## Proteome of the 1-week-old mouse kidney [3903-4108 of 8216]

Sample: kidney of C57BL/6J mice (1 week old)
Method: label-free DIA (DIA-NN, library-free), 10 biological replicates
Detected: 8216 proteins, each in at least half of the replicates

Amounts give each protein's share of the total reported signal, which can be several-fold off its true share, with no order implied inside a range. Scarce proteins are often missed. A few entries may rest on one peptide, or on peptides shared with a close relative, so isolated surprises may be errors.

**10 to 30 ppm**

| Gene name | Accession | Description |
| --- | --- | --- |
| Aaas | P58742 | Aladin |
| Abca3 | Q8R420 | Phospholipid-transporting ATPase ABCA3 |
| Abcc2 | Q8VI47 | ATP-binding cassette sub-family C member 2 |
| Abr | Q5SSL4 | Active breakpoint cluster region-related protein |
| Acsl4 | Q9QUJ7 | Long-chain-fatty-acid--CoA ligase 4 |
| Afg3l1 | Q920A7 | Mitochondrial inner membrane m-AAA protease component AFG3L1 |
| Akt1s1 | Q9D1F4 | Proline-rich AKT1 substrate 1 |
| Amph | Q7TQF7 | Amphiphysin |
| Anks1a | P59672 | Ankyrin repeat and SAM domain-containing protein 1A |
| Arfip2 | Q8K221 | Arfaptin-2 |
| Ate1 | Q9Z2A5 | Arginyl-tRNA--protein transferase 1 |
| Atp11a | P98197 | Phospholipid-transporting ATPase IH |
| Atpaf2 | Q91YY4 | ATP synthase mitochondrial F1 complex assembly factor 2 |
| Aup1 | P70295 | Lipid droplet-regulating VLDL assembly factor AUP1 |
| B3gnt6 | Q3USF0 | Acetylgalactosaminyl-O-glycosyl-glycoprotein beta-1,3-N-acetylglucosaminyltransferase |
| Bcl2l1 | Q64373 | Bcl-2-like protein 1 |
| Bcl7a | Q9CXE2 | B-cell CLL/lymphoma 7 protein family member A |
| Bet1 | O35623 | BET1 homolog |
| Bicd2 | Q921C5 | Protein bicaudal D homolog 2 |
| Brix1 | Q9DCA5 | Ribosome biogenesis protein BRX1 homolog |
| Cd82 | P40237 | CD82 antigen |
| Cdc40 | Q9DC48 | Pre-mRNA-processing factor 17 |
| Cdc42bpa | Q3UU96 | Serine/threonine-protein kinase MRCK alpha |
| Cdk9 | Q99J95 | Cyclin-dependent kinase 9 |
| Chchd7 | Q8K2Q5 | Coiled-coil-helix-coiled-coil-helix domain-containing protein 7 |
| Chmp6 | P0C0A3 | Charged multivesicular body protein 6 |
| Clca1 | Q9D7Z6 | Calcium-activated chloride channel regulator 1 |
| Clca3a1 | Q9QX15 | Calcium-activated chloride channel regulator 3A-1 |
| Clcn5 | Q9WVD4 | H(+)/Cl(-) exchange transporter 5 |
| Cldn7 | Q9Z261 | Claudin-7 |
| Clp1 | Q99LI9 | Polyribonucleotide 5'-hydroxyl-kinase Clp1 |
| Cltrn | Q9ESG4 | Collectrin |
| Cmc2 | Q8K199 | COX assembly mitochondrial protein 2 homolog |
| Cnot2 | Q8C5L3 | CCR4-NOT transcription complex subunit 2 |
| Creld1 | Q91XD7 | Protein disulfide isomerase Creld1 |
| Ctdp1 | Q7TSG2 | RNA polymerase II subunit A C-terminal domain phosphatase |
| Cwc22 | Q8C5N3 | Pre-mRNA-splicing factor CWC22 homolog |
| Cwf19l1 | Q8CI33 | CWF19-like protein 1 |
| Cybc1 | Q3TYS2 | Cytochrome b-245 chaperone 1 |
| Cyp4a10 | O88833 | Cytochrome P450 4A10 |
| Ddx18 | Q8K363 | ATP-dependent RNA helicase DDX18 |
| Dennd10 | Q9D8N2 | DENN domain-containing protein 10 |
| Derl2 | Q8BNI4 | Derlin-2 |
| Dhx29 | Q6PGC1 | ATP-dependent RNA helicase DHX29 |
| Dmac2l | Q9CRA7 | ATP synthase subunit s, mitochondrial |
| Efl1 | Q8C0D5 | Elongation factor-like GTPase 1 |
| Eipr1 | Q8K0G5 | EARP and GARP complex-interacting protein 1 |
| Elmo1 | Q8BPU7 | Engulfment and cell motility protein 1 |
| Elovl7 | Q9D2Y9 | Very long chain fatty acid elongase 7 |
| Ensa | P60840 | Alpha-endosulfine |
| Eogt | Q8BYW9 | EGF domain-specific O-linked N-acetylglucosamine transferase |
| Epm2aip1 | Q8VEH5 | EPM2A-interacting protein 1 |
| Esrrg | P62509 | Estrogen-related receptor gamma |
| Exosc4 | Q921I9 | Exosome complex component RRP41 |
| Exosc5 | Q9CRA8 | Exosome complex component RRP46 |
| F13a1 | Q8BH61 | Coagulation factor XIII A chain |
| Fads3 | Q9JJE7 | Fatty acid desaturase 3 |
| Fam3a | Q9D8T0 | Protein FAM3A |
| Fam91a1 | Q3UVG3 | Protein FAM91A1 |
| Far1 | Q922J9 | Fatty acyl-CoA reductase 1 |
| Fmo5 | P97872 | Flavin-containing monooxygenase 5 |
| Gabra3 | P26049 | Gamma-aminobutyric acid receptor subunit alpha-3 |
| Gadd45gip1 | Q9CR59 | Large ribosomal subunit protein mL64 |
| Gale | Q8R059 | UDP-glucose 4-epimerase |
| Gcc1 | Q9D4H2 | GRIP and coiled-coil domain-containing protein 1 |
| Gck | P52792 | Hexokinase-4 |
| Gid8 | Q9D7M1 | Glucose-induced degradation protein 8 homolog |
| Gosr2 | O35166 | Golgi SNAP receptor complex member 2 |
| Gpc6 | Q9R087 | Glypican-6 |
| Guf1 | Q8C3X4 | Translation factor Guf1, mitochondrial |
| Gvin1 | Q80SU7 | Interferon-induced very large GTPase 1 |
| Hic2 | Q9JLZ6 | Hypermethylated in cancer 2 protein |
| Hnf1a | P22361 | Hepatocyte nuclear factor 1-alpha |
| Hspa13 | Q8BM72 | Heat shock 70 kDa protein 13 |
| Hypk | Q9CR41 | Huntingtin-interacting protein K |
| Iba57 | Q8CAK1 | Iron-sulfur cluster assembly factor IBA57, mitochondrial |
| Ift22 | Q9DAI2 | Intraflagellar transport protein 22 homolog |
| Ift56 | Q8BS45 | Intraflagellar transport protein 56 |
| Inpp5f | Q8CDA1 | Phosphatidylinositide phosphatase SAC2 |
| Ints4 | Q8CIM8 | Integrator complex subunit 4 |
| Irgq | Q8VIM9 | Immunity-related GTPase family Q protein |
| Itch | Q8C863 | E3 ubiquitin-protein ligase Itchy |
| Itsn2 | Q9Z0R6 | Intersectin-2 |
| Kank3 | Q9Z1P7 | KN motif and ankyrin repeat domain-containing protein 3 |
| Kbtbd11 | Q8BNW9 | Kelch repeat and BTB domain-containing protein 11 |
| Las1l | A2BE28 | Ribosomal biogenesis protein LAS1L |
| Lig3 | P97386 | DNA ligase 3 |
| Lrch1 | P62046 | Leucine-rich repeat and calponin homology domain-containing protein 1 |
| Luc7l | Q9CYI4 | Putative RNA-binding protein Luc7-like 1 |
| Marchf5 | Q3KNM2 | E3 ubiquitin-protein ligase MARCHF5 |
| Mark3 | Q03141 | MAP/microtubule affinity-regulating kinase 3 |
| Mbd2 | Q9Z2E1 | Methyl-CpG-binding domain protein 2 |
| Mlycd | Q99J39 | Malonyl-CoA decarboxylase, mitochondrial |
| Mrfap1 | Q9CQL7 | MORF4 family-associated protein 1 |
| Mroh1 | E0CZ22 | Maestro heat-like repeat-containing protein family member 1 |
| Msmo1 | Q9CRA4 | Methylsterol monooxygenase 1 |
| Msrb2 | Q78J03 | Methionine-R-sulfoxide reductase B2, mitochondrial |
| Naprt | Q8CC86 | Nicotinate phosphoribosyltransferase |
| Nat10 | Q8K224 | RNA cytidine acetyltransferase |
| Ndufa4l2 | Q4FZG9 | NADH dehydrogenase [ubiquinone] 1 alpha subcomplex subunit 4-like 2 |
| Nek9 | Q8K1R7 | Serine/threonine-protein kinase Nek9 |
| Nexn | Q7TPW1 | Nexilin |
| Ngb | Q9ER97 | Neuroglobin |
| Nop2 | Q922K7 | 28S rRNA (cytosine-C(5))-methyltransferase |
| Ntmt1 | Q8R2U4 | N-terminal Xaa-Pro-Lys N-methyltransferase 1 |
| Nudt16 | Q6P3D0 | U8 snoRNA-decapping enzyme |
| Nudt9 | Q8BVU5 | ADP-ribose pyrophosphatase, mitochondrial |
| Osbpl1a | Q91XL9 | Oxysterol-binding protein-related protein 1 |
| Paf1 | Q8K2T8 | RNA polymerase II-associated factor 1 homolog |
| Parpbp | Q6IRT3 | PCNA-interacting partner |
| Pcolce | Q61398 | Procollagen C-endopeptidase enhancer 1 |
| Pde6d | O55057 | Retinal rod rhodopsin-sensitive cGMP 3',5'-cyclic phosphodiesterase subunit delta |
| Pelo | Q80X73 | Protein pelota homolog |
| Pex5 | O09012 | Peroxisomal targeting signal 1 receptor |
| Pfn3 | Q9DAD6 | Profilin-3 |
| Pi4k2a | Q2TBE6 | Phosphatidylinositol 4-kinase type 2-alpha |
| Pi4ka | E9Q3L2 | Phosphatidylinositol 4-kinase alpha |
| Pigt | Q8BXQ2 | GPI-anchor transamidase component PIGT |
| Pip4k2b | Q80XI4 | Phosphatidylinositol 5-phosphate 4-kinase type-2 beta |
| Plekha6 | Q7TQG1 | Pleckstrin homology domain-containing family A member 6 |
| Poglut1 | Q8BYB9 | Protein O-glucosyltransferase 1 |
| Polr2l | P62876 | DNA-directed RNA polymerases I, II, and III subunit RPABC5 |
| Pon3 | Q62087 | Serum paraoxonase/lactonase 3 |
| Prkaca | P05132 | cAMP-dependent protein kinase catalytic subunit alpha |
| Prkar2b | P31324 | cAMP-dependent protein kinase type II-beta regulatory subunit |
| Prph | P15331 | Peripherin |
| Prpsap2 | Q8R574 | Phosphoribosyl pyrophosphate synthase-associated protein 2 |
| Psen1 | P49769 | Presenilin-1 |
| Ptdss1 | Q99LH2 | Phosphatidylserine synthase 1 |
| Ptprj | Q64455 | Receptor-type tyrosine-protein phosphatase eta |
| Pus1 | Q9WU56 | Pseudouridylate synthase 1 homolog |
| Rab13 | Q9DD03 | Ras-related protein Rab-13 |
| Rab17 | P35292 | Ras-related protein Rab-17 |
| Rab33b | O35963 | Ras-related protein Rab-33B |
| Rab3d | P35276 | Ras-related protein Rab-3D |
| Rab3gap1 | Q80UJ7 | Rab3 GTPase-activating protein catalytic subunit |
| Rab4a | P56371 | Ras-related protein Rab-4A |
| Rabep2 | Q91WG2 | Rab GTPase-binding effector protein 2 |
| Rabl6 | Q5U3K5 | Rab-like protein 6 |
| Rasa1 | E9PYG6 | RAS p21 protein activator 1 |
| Rbbp5 | Q8BX09 | Retinoblastoma-binding protein 5 |
| Rbm5 | Q91YE7 | RNA-binding protein 5 |
| Rbm7 | Q9CQT2 | RNA-binding protein 7 |
| Rbms3 | Q8BWL5 | RNA-binding motif, single-stranded-interacting protein 3 |
| Ripk1 | Q60855 | Receptor-interacting serine/threonine-protein kinase 1 |
| Rnf14 | Q9JI90 | E3 ubiquitin-protein ligase RNF14 |
| Rnf40 | Q3U319 | E3 ubiquitin-protein ligase BRE1B |
| Rps6ka1 | P18653 | Ribosomal protein S6 kinase alpha-1 |
| Rtf1 | A2AQ19 | RNA polymerase-associated protein RTF1 homolog |
| Samd9l | Q69Z37 | Sterile alpha motif domain-containing protein 9-like |
| Sel1l | Q9Z2G6 | Protein sel-1 homolog 1 |
| Selenok | Q9JLJ1 | Selenoprotein K |
| Septin5 | Q9Z2Q6 | Septin-5 |
| Sgpp1 | Q9JI99 | Sphingosine-1-phosphate phosphatase 1 |
| Sidt2 | Q8CIF6 | SID1 transmembrane family member 2 |
| Sigmar1 | O55242 | Sigma non-opioid intracellular receptor 1 |
| Skic2 | Q6NZR5 | Superkiller complex protein 2 |
| Slc12a1 | P55014 | Solute carrier family 12 member 1 |
| Slc22a13 | Q6A4L0 | Solute carrier family 22 member 13 |
| Slc25a17 | O70579 | Peroxisomal membrane protein PMP34 |
| Slc25a21 | Q8BZ09 | Mitochondrial 2-oxodicarboxylate carrier |
| Slc35a1 | Q61420 | CMP-sialic acid transporter |
| Smpd4 | Q6ZPR5 | Sphingomyelin phosphodiesterase 4 |
| Smtn | Q921U8 | Smoothelin |
| Snap47 | Q8R570 | Synaptosomal-associated protein 47 |
| Spon1 | Q8VCC9 | Spondin-1 |
| St14 | P56677 | Suppressor of tumorigenicity 14 protein homolog |
| Stam | P70297 | Signal transducing adapter molecule 1 |
| Stbd1 | Q8C7E7 | Starch-binding domain-containing protein 1 |
| Stfa1 | P35175 | Stefin-1 |
| Stk38 | Q91VJ4 | Serine/threonine-protein kinase 38 |
| Strip1 | Q8C079 | Striatin-interacting protein 1 |
| Swi5 | Q8K3D3 | DNA repair protein SWI5 homolog |
| Tbc1d10b | Q8BHL3 | TBC1 domain family member 10B |
| Tbc1d17 | Q8BYH7 | TBC1 domain family member 17 |
| Timm29 | Q8BGX2 | Mitochondrial import inner membrane translocase subunit Tim29 |
| Tm9sf1 | Q9DBU0 | Transmembrane 9 superfamily member 1 |
| Tmem230 | Q8CIB6 | Transmembrane protein 230 |
| Tmprss7 | Q8BIK6 | Transmembrane protease serine 7 |
| Top3b | Q9Z321 | DNA topoisomerase 3-beta-1 |
| Tor1aip2 | Q8BYU6 | Torsin-1A-interacting protein 2 |
| Trappc12 | Q8K2L8 | Trafficking protein particle complex subunit 12 |
| Triobp | Q99KW3 | TRIO and F-actin-binding protein |
| Trip11 | E9Q512 | Thyroid hormone receptor interactor 11 |
| Trir | Q9D735 | Telomerase RNA component interacting RNase |
| Tsen34 | Q8BMZ5 | tRNA-splicing endonuclease subunit Sen34 |
| Ttc1 | Q91Z38 | Tetratricopeptide repeat protein 1 |
| Tvp23b | Q9D8T4 | Golgi apparatus membrane protein TVP23 homolog B |
| Txnl4a | P83877 | Thioredoxin-like protein 4A |
| Uaca | Q8CGB3 | Uveal autoantigen with coiled-coil domains and ankyrin repeats |
| Ubap2 | Q91VX2 | Ubiquitin-associated protein 2 |
| Unc45a | Q99KD5 | Protein unc-45 homolog A |
| Upk1a | Q9D132 | Uroplakin-1a |
| Vldlr | P98156 | Very low-density lipoprotein receptor |
| Vps11 | Q91W86 | Vacuolar protein sorting-associated protein 11 homolog |
| Vps18 | Q8R307 | Vacuolar protein sorting-associated protein 18 homolog |
| Vrk3 | Q8K3G5 | Serine/threonine-protein kinase VRK3 |
| Washc4 | Q3UMB9 | WASH complex subunit 4 |
| Washc5 | Q8C2E7 | WASH complex subunit 5 |
| Wdfy3 | Q6VNB8 | WD repeat and FYVE domain-containing protein 3 |
| Wdr33 | Q8K4P0 | pre-mRNA 3' end processing protein WDR33 |
| Wdr43 | Q6ZQL4 | WD repeat-containing protein 43 |
| Wfikkn2 | Q7TQN3 | WAP, Kazal, immunoglobulin, Kunitz and NTR domain-containing protein 2 |
| Wnk1 | P83741 | Serine/threonine-protein kinase WNK1 |
| Zmynd8 | A2A484 | Zinc finger, MYND-type-containing 8 |
| Znf638 | Q61464 | Zinc finger protein 638 |